HLA-A (HLA class I histocompatibility antigen, A alpha chain), Homo sapiens (entries 1 to 276 of 1380)

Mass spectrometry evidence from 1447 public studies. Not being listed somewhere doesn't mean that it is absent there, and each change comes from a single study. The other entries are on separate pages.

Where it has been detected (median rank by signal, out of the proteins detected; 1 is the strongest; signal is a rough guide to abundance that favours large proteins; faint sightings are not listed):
CD4+ CAR-T cells	#13 of 5100 (1 study)
CD8+ CAR-T cells	#21 of 6400 (1 study)
LP-1 cells	#33 of 8100 (1 study)
bile duct	#30 of 4600 (1 study)
Ewing sarcoma cells	#52 of 7300 (1 study)
AGS cells	#63 of 5300 (3 studies, 40 to 720)
MDA-MB-435 cells	#42 of 2000 (1 study)
OPM-2 cells	#100 of 8100 (1 study)
SKM-1 cells	#90 of 6000 (1 study)
induced regulatory T cells	#76 of 3500 (1 study)
LX-2 cells	#120 of 7300 (2 studies, 25 to 210)
monocyte-derived macrophages	#98 of 3900 (10 studies, middle half 74 to 240)
DKFZ-BT66 cells	#120 of 5700 (1 study)
SD-1 cells	#120 of 5700 (1 study)
JJN-3 cells	#150 of 8400 (1 study)
head and neck squamous cell carcinoma tumor	#160 of 9200 (1 study)
PNT1A cells	#130 of 5300 (1 study)
H4 cells	#130 of 5100 (1 study)
urinary bladder	#120 of 4600 (1 study)
oral squamous cell carcinoma	#130 of 4600 (1 study)
cholangiocytes	#160 of 7500 (1 study)
OSU-CLL cells	#56 of 840 (1 study)
KMS-34 cells	#130 of 4700 (1 study)
SeAx cells	#120 of 3500 (1 study)
LPS141 cells	#160 of 6600 (1 study)
KGN cells	#130 of 4100 (3 studies, 72 to 430)
osteoblasts	#180 of 7100 (1 study)
SCC-25 cells	#120 of 3300 (1 study)
HCC38 cells	#68 of 960 (1 study)
activated CD4+ T cells	#130 of 3400 (1 study)
GAMG cells	#190 of 7000 (2 studies, 140 to 240)
hCMEC/D3 cells	#170 of 5500 (2 studies, 37 to 310)
peripheral blood leukocytes	#150 of 4100 (1 study)
SCC61 cells	#140 of 3300 (1 study)
platelets	#130 of 3100 (7 studies, 87 to 390)
SNU-387 cells	#190 of 6300 (2 studies, 180 to 190)
CD8+ T cell clones	#130 of 2800 (1 study)
peripheral blood AML blasts	#180 of 5500 (1 study)
jejunal enteroids	#200 of 6700 (1 study)
MKN45 cells	#120 of 2400 (1 study)
mobilized peripheral blood CD34+ cells	#230 of 8300 (1 study)
mature monocyte-derived dendritic cells	#150 of 3800 (1 study)
SET-2 cells	#190 of 5900 (1 study)
Mono-Mac-6 cells	#200 of 6000 (1 study)
proximal tubular epithelial cells	#210 of 6400 (1 study)
granulosa cells	#170 of 4000 (4 studies, 83 to 340)
lung alveoli	#110 of 1700 (1 study)
T cells	#160 of 3700 (7 studies, 49 to 940)
KG-1a cells	#210 of 6000 (1 study)
mature monocyte-derived dendritic cells (Homo sapiens with human herpesvirus 2)	#170 of 3800 (1 study)
CD8+ T cells	#130 of 2400 (4 studies, 10 to 280)
HSMM-C3 cells	#180 of 4100 (1 study)
gingival epithelial cells	#93 of 1100 (1 study)
C-28/I2 cells	#170 of 3800 (1 study)
jejunal mucosa	#230 of 6400 (1 study)
colon goblet cells	#240 of 6800 (1 study)
U251 cells	#220 of 5400 (3 studies, 89 to 520)
CD4+ T cells	#150 of 2700 (5 studies, 15 to 430)
metastatic pancreatic ductal adenocarcinoma tumor	#260 of 7000 (1 study)
intestine	#150 of 2400 (2 studies, 73 to 230)
mature monocyte-derived dendritic cells (Homo sapiens with human herpesvirus 1)	#200 of 3800 (1 study)
RPTEC/TERT1 cells	#180 of 3300 (2 studies, 130 to 240)
intermediate monocytes	#210 of 4100 (1 study)
bone marrow	#200 of 3800 (2 studies)
HGEK-16 gingival keratinocytes (Homo sapiens with Aggregatibacter actinomycetemcomitans)	#190 of 3300 (1 study)
HGEK-16 gingival keratinocytes (Homo sapiens with Aggregatibacter aphrophilus)	#190 of 3300 (1 study)
PL45 cells	#160 of 2500 (1 study)
SK-OV-3 cells	#210 of 3900 (5 studies, 90 to 960)
circulating osteoprogenitor cells	#180 of 2900 (1 study)
HFE145 cells	#170 of 2400 (1 study)
lung tumor	#240 of 4700 (5 studies, 160 to 2400)
melanoma tumor	#180 of 2700 (1 study)
LM3 cells	#260 of 5300 (1 study)
RPMI-8226 cells	#240 of 4900 (3 studies, 63 to 390)
AMO-1 cells	#260 of 5300 (1 study)
dermis	#180 of 2500 (2 studies, 81 to 280)
HGEK-16 gingival keratinocytes (Homo sapiens with Aggregatibacter aphrophilus with Aggregatibacter actinomycetemcomitans)	#210 of 3300 (1 study)
ME-1 cells	#280 of 5800 (1 study)
CFPAC-1 cells	#180 of 2300 (1 study)
peripheral blood leukemia cells	#280 of 5600 (3 studies, 260 to 300)
HFF-1 cells (Homo sapiens with Monkeypox virus)	#200 of 3000 (1 study)
HSB-2 cells	#220 of 3300 (1 study)
PEER cells	#220 of 3400 (1 study)
RCC4 cells	#300 of 6300 (1 study)
prostate cancer cells	#320 of 7100 (3 studies, 140 to 4000)
naive B cells	#220 of 3300 (2 studies, 60 to 390)
leukemic stem/progenitor cells	#340 of 7800 (1 study)
OECM-1 cells	#320 of 6700 (1 study)
DKFZ-BT40 cells	#300 of 5600 (1 study)
WPMY-1 cells	#220 of 3100 (1 study)
N/TERT-1 keratinocytes	#330 of 6900 (1 study)
AC16 cells	#320 of 6500 (2 studies, 140 to 510)
memory T cells	#300 of 5500 (1 study)
peripheral blood mononuclear cells	#310 of 5900 (5 studies, 240 to 1400)
gastric tumor tissue immune cells	#160 of 1600 (1 study)
dermal lymphatic endothelial cells	#280 of 4600 (1 study)
NCI-H2030 cells	#310 of 5600 (2 studies, 220 to 400)
regulatory T cells	#230 of 3100 (1 study)
SCaBER cells	#300 of 5400 (1 study)
HFF-1 cells (Homo sapiens with Human betaherpesvirus 5)	#290 of 5100 (1 study)
MDA-MB-231 cells	#280 of 4500 (35 studies, middle half 170 to 800)
MM6 cells	#320 of 5900 (1 study)
pancreatic tumor epithelium	#240 of 3200 (1 study)
Hs 766T cells	#220 of 2700 (1 study)
acute myeloid leukemia cells	#280 of 4300 (1 study)
breast tumor	#240 of 3200 (9 studies, middle half 220 to 990)
valve interstitial cells	#370 of 7600 (1 study)
LOUCY cells	#260 of 3600 (1 study)
thoracic aorta	#360 of 6800 (1 study)
ML-2 cells	#330 of 5800 (1 study)
intestinal organoid monolayers (Homo sapiens with microbial community)	#350 of 6300 (1 study)
monocyte-derived mature dendritic cells	#270 of 3900 (1 study)
monocyte-derived dendritic cells	#200 of 2100 (1 study)
pancreatic cancer cell lines	#260 of 3500 (1 study)
SK-HEP-1 cells	#270 of 3600 (1 study)
CD3+ T cells	#250 of 3100 (1 study)
EGI-1 cells	#340 of 5800 (1 study)
HGEK-16 gingival keratinocytes	#250 of 3100 (1 study)
pericytes (Homo sapiens with Severe acute respiratory syndrome coronavirus 2)	#360 of 6500 (1 study)
H441 cells	#390 of 7600 (3 studies, 310 to 460)
cytotrophoblast progenitor cells	#240 of 2900 (1 study)
Flp-In T-REx 293 cells	#420 of 8300 (1 study)
glomerulus	#180 of 1600 (6 studies, 140 to 550)
epidermis	#220 of 2300 (3 studies, 110 to 240)
monocyte-derived mature dendritic cells (Homo sapiens with Human alphaherpesvirus 2)	#290 of 3900 (1 study)
gingival fibroblasts (Homo sapiens with Human alphaherpesvirus 1)	#340 of 5200 (1 study)
MOLM-13 cells	#360 of 5800 (3 studies, 320 to 460)
colon submucosa/wall	#260 of 3000 (1 study)
meibomian gland carcinoma cells	#300 of 3800 (1 study)
U-87 MG cells	#420 of 7400 (3 studies, 150 to 570)
A431/CCKBR cells	#290 of 3500 (1 study)
HL-60 cells	#330 of 4500 (4 studies, 200 to 3400)
temporal artery	#320 of 4200 (1 study)
mature scar	#190 of 1400 (1 study)
pleura	#370 of 5500 (1 study)
H1944 cells	#260 of 2700 (1 study)
ovarian tumor	#430 of 7300 (3 studies, 180 to 800)
HCC827 cells	#340 of 4500 (2 studies, 220 to 450)
OCI-AML5 cells	#390 of 5900 (1 study)
MCF7-TR cells	#280 of 3100 (1 study)
DU145 cells	#400 of 6200 (2 studies, 250 to 550)
A431 cells	#400 of 6200 (4 studies, 240 to 560)
H1975 cells	#280 of 3000 (1 study)
H460 cells	#280 of 3000 (1 study)
RS4;11 cells	#390 of 5800 (1 study)
bone marrow stromal stem cells	#310 of 3700 (1 study)
patient-derived tumoroids	#420 of 6600 (1 study)
SW1463 cells	#480 of 8600 (1 study)
pericytes (Homo sapiens with Human immunodeficiency virus 1 with Severe acute respiratory syndrome coronavirus 2)	#420 of 6500 (1 study)
monocyte-derived mature dendritic cells (Homo sapiens with Human alphaherpesvirus 1)	#320 of 3900 (1 study)
SIG-M5 cells	#400 of 5800 (1 study)
lymphoblastoid cells	#310 of 3600 (2 studies, 110 to 520)
SUIT-2 cells	#260 of 2500 (1 study)
blood outgrowth endothelial cells	#480 of 8300 (1 study)
kidney endothelial cells	#490 of 8500 (1 study)
ileum	#320 of 3500 (1 study)
epidermal keratinocytes	#290 of 2900 (3 studies, 140 to 480)
colorectal tumor	#340 of 4000 (5 studies, 250 to 1500)
KYSE-270 cells	#490 of 8300 (1 study)
PL-21 cells	#410 of 5700 (1 study)
decidua	#240 of 1900 (1 study)
triple-negative breast cancer cells	#260 of 2300 (1 study)
occipital artery	#360 of 4200 (1 study)
B cells	#300 of 2900 (3 studies, 43 to 1100)
macrophages	#330 of 3600 (2 studies, 310 to 350)
451Lu cells	#350 of 4000 (1 study)
Ramos cells	#370 of 4500 (5 studies, 320 to 920)
carotid artery	#260 of 2200 (1 study)
glomeruli	#180 of 1000 (4 studies, 61 to 210)
adrenal gland	#450 of 6300 (3 studies, 180 to 730)
EOL-1 cells	#440 of 5900 (1 study)
ACHN cells	#340 of 3400 (1 study)
HEL cells	#430 of 5500 (1 study)
Panc 10.05 cells	#430 of 5500 (1 study)
sonicate fluid	#300 of 2700 (1 study)
trophectoderm stem cells	#320 of 3000 (1 study)
Burkitt lymphoma tumor	#410 of 4900 (1 study)
bone marrow mesenchymal stromal cells	#410 of 4800 (2 studies, 260 to 550)
rectal cancer	#370 of 4000 (1 study)
AML cells	#460 of 6000 (3 studies, 120 to 1200)
aortic endothelial cells	#460 of 6100 (2 studies, 360 to 560)
MM.1S cells	#450 of 5600 (8 studies, middle half 340 to 670)
trigeminal ganglion	#280 of 2300 (1 study)
liver endothelial cells	#550 of 8400 (1 study)
vertebral bone marrow	#160 of 760 (1 study)
ascending colon	#280 of 2300 (1 study)
jejunal enterocytes	#470 of 6200 (1 study)
Caki-2 cells	#340 of 3300 (1 study)
vertebra	#460 of 5700 (1 study)
CD34+ bone marrow cells	#390 of 4100 (1 study)
duodenum	#220 of 1300 (2 studies, 200 to 250)
germinal vesicle oocytes	#480 of 6000 (1 study)
iPSC-derived astrocytes	#520 of 6800 (4 studies, 390 to 640)
THP-1 cells (Homo sapiens with Mycobacterium marinum)	#350 of 3100 (1 study)
92-1 cells	#340 of 2900 (1 study)
KBM-7 cells	#550 of 7500 (1 study)
kidney tubular epithelial cells	#610 of 9200 (1 study)
retinal pigment epithelium	#540 of 7100 (1 study)
Panc-1 cells	#480 of 5600 (8 studies, middle half 340 to 750)
ileal surface epithelium	#210 of 1100 (1 study)
osteosarcoma cells	#550 of 7100 (1 study)
MD55A3 cells	#570 of 7700 (1 study)
conventional CD4+ T cells	#360 of 3000 (1 study)
tumor-associated macrophages	#450 of 4700 (2 studies, 390 to 510)
pancreatic cancer cells	#560 of 7000 (2 studies, 530 to 590)
colorectal adenoma	#480 of 5200 (2 studies, 310 to 650)
enteroids	#530 of 6300 (1 study)
ReN-derived astrocytes	#320 of 2300 (1 study)
endothelial colony forming cells	#610 of 8300 (1 study)
SU.86.86 cells	#600 of 7900 (1 study)
high-grade glioma	#390 of 3500 (2 studies, 320 to 460)
NCH82 cells	#340 of 2600 (1 study)
menstrual blood-derived mesenchymal stem cells	#240 of 1300 (1 study)
MRC-5 cells	#400 of 3600 (2 studies, 300 to 510)
CuFi-5 cells	#410 of 3700 (1 study)
esophagus	#400 of 3400 (5 studies, 60 to 1700)
lung endothelial cells	#630 of 8500 (1 study)
cardiac endothelial cells	#630 of 8400 (1 study)
MOLT-16 cells	#400 of 3400 (1 study)
transplanted colon organoids	#470 of 4700 (1 study)
SK-MEL-2 cells	#560 of 6600 (1 study)
dermal fibroblasts	#520 of 5700 (9 studies, middle half 360 to 620)
bone marrow mesenchymal progenitor cells	#410 of 3500 (1 study)
Hs 578T cells	#530 of 5600 (2 studies, 200 to 860)
3D bone model	#410 of 3300 (1 study)
SK-N-SH cells (Homo sapiens with Severe acute respiratory syndrome coronavirus 2)	#480 of 4600 (1 study)
pericytes	#580 of 6500 (1 study)
distal colon	#280 of 1600 (1 study)
BT40 cells	#490 of 4600 (1 study)
NCI-H660 cells	#700 of 9500 (1 study)
liver sinusoidal endothelial cells	#600 of 6800 (1 study)
monocytes	#400 of 3000 (3 studies, 360 to 790)
CD34+ hematopoietic stem/progenitor cells	#610 of 7000 (1 study)
OE33 cells	#500 of 4600 (2 studies, 310 to 680)
SK-MEL-28 cells	#410 of 3100 (1 study)
keratinocytes	#470 of 4100 (6 studies, 78 to 810)
bone marrow mesenchymal stem cells	#470 of 4000 (3 studies, 180 to 1900)
tonsil	#450 of 3600 (2 studies, 73 to 820)
feces (microbial community with Homo sapiens)	#300 of 1600 (1 study)
SK-MEL-239 cells	#510 of 4700 (1 study)
BT12 cells	#360 of 2400 (1 study)
colon	#490 of 4300 (9 studies, middle half 400 to 600)
skin dermal-epidermal junction	#230 of 920 (1 study)
glioma stem cells	#630 of 7000 (3 studies, 390 to 2800)
pancreatic ductal adenocarcinoma xenograft (Homo sapiens with Mus musculus)	#400 of 2800 (1 study)
brain endothelial cells	#700 of 8500 (1 study)
hepatic stellate cells	#610 of 6400 (1 study)
pancreatic tumor	#540 of 5100 (4 studies, 170 to 1100)
H226 cells	#430 of 3100 (1 study)
pelvis	#560 of 5400 (1 study)
HUVEC	#550 of 5200 (6 studies, 160 to 760)
HPB-ALL cells	#440 of 3200 (1 study)
RKO cells	#560 of 5200 (9 studies, middle half 490 to 600)
THP-1 cells	#520 of 4400 (17 studies, middle half 330 to 810)
HUVEC-CS cells	#600 of 5900 (1 study)
cardiac fibroblasts	#440 of 3200 (2 studies, 290 to 580)
JeKo-1 cells	#580 of 5500 (1 study)
HCC1937 cells	#490 of 4100 (1 study)
proximal colon	#310 of 1600 (1 study)
HepaRG cells	#370 of 2200 (2 studies, 300 to 440)
podocytes	#410 of 2700 (2 studies, 400 to 410)
skin tumor	#640 of 6500 (1 study)
cardiac microtissue	#460 of 3300 (1 study)
craniopharyngioma	#480 of 3600 (1 study)
ABC-1 cells	#460 of 3300 (1 study)
blood neutrophils	#500 of 3800 (9 studies, middle half 430 to 1200)
AC16 cells (Homo sapiens with Severe acute respiratory syndrome coronavirus 2)	#530 of 4400 (1 study)
brain microvascular endothelial cells	#560 of 4900 (5 studies, 340 to 890)
astrocytes	#510 of 4000 (3 studies, 340 to 560)
foreskin fibroblasts	#440 of 3000 (3 studies, 200 to 1500)
KG-1 cells	#630 of 6000 (1 study)
SKOV3-IP1 cells	#650 of 6300 (1 study)
K029A cells	#660 of 6600 (1 study)
white blood cells	#380 of 2100 (2 studies, 320 to 430)
blood	#480 of 3400 (1 study)
HLE-B3 cells	#560 of 4600 (1 study)